== Equus caballus Hemoglobin, alpha 2 (HBA2) ==

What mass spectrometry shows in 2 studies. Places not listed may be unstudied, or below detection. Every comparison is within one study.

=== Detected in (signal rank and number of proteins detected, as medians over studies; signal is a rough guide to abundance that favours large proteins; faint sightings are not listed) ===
right atrium | no. 16 of 3000 (1 study)
left ventricle | no. 23 of 2700 (1 study)
left atrium | no. 28 of 2800 (2 studies, 14 to 41)